## Sucrose synthase (VIT_07s0005g00750) in Vitis vinifera

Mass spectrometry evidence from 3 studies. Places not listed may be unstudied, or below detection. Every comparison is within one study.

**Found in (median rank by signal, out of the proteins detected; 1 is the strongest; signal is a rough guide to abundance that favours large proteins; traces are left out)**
berry skin	rank 53 of 1000 (1 study)
berry skin (Vitis vinifera with Vitis berlandieri with Vitis riparia)	rank 55 of 1000 (1 study)
berry skin (Vitis vinifera with Vitis labrusca)	rank 65 of 820 (1 study)
leaf petiole (Vitis vinifera with Grapevine red blotch virus)	rank 400 of 4000 (1 study)
leaf (Vitis vinifera with Grapevine red blotch virus)	rank 780 of 3000 (1 study)
leaf petiole	rank 920 of 3900 (1 study)
berry mesocarp	rank 670 of 1400 (1 study)
leaf	rank 990 of 2900 (1 study)
young leaf (Vitis vinifera with Grapevine red blotch virus)	rank 1000 of 2400 (1 study)
young leaf	rank 1200 of 2400 (1 study)

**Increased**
berry mesocarp of Niagara Rosada grapevine | veraison vs pre-veraison | 5.1x (n=3)
berry mesocarp of Niagara Rosada grapevine | post-veraison vs pre-veraison | 5x (n=3)
leaf petioles of field-grown Gamay grapevines | Grapevine red blotch virus infection vs non-infected | 3.2x (n=3)